Title: Probable pre-mRNA-splicing factor ATP-dependent RNA helicase mog-5 (mog-5), Caenorhabditis elegans [Q09530]

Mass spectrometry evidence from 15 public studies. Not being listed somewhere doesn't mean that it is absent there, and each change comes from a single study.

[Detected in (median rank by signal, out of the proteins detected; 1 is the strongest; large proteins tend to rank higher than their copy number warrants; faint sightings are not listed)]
* young adult	no. 1900 of 5200 (2 studies, 1200 to 2500)
* dauer larva	no. 1600 of 3100 (1 study)
* gonad	no. 1600 of 2500 (1 study)
* whole animal	no. 2600 of 5000 (3 studies, 2200 to 3000)
* larva	no. 2200 of 3300 (1 study)
* whole organism	no. 2800 of 4800 (4 studies, 2300 to 3200)
* whole body	no. 3100 of 5300 (3 studies, 2800 to 3600)
* L4 larva	no. 3400 of 6000 (1 study)

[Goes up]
* insoluble protein aggregates from Caenorhabditis elegans; day 6 vs day 0, wild type: 1.5x (n=3)